NDUFS2, Complex1_49kDa domain-containing protein, Cavia porcellus

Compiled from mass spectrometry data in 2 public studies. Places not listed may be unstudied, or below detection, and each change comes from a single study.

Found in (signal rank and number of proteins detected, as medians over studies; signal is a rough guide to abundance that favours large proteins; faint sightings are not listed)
• retina  no. 1000 of 6600 (1 study)
• cochlea  no. 610 of 1300 (1 study)
• sclera  no. 1400 of 6100 (1 study)
• choroid  no. 1500 of 6700 (1 study)